Far upstream element binding protein 3 (FUBP3) in Canis lupus

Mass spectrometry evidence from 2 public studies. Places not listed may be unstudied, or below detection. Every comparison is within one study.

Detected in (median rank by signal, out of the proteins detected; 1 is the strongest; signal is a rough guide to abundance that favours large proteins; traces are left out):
endothelial colony-forming cells — no. 800 of 7200 (1 study)
MDCK cells (Canis lupus familiaris with Influenza A virus) — no. 780 of 1300 (1 study)
SI-6 cells (Canis lupus familiaris with Influenza A virus) — no. 800 of 1300 (1 study)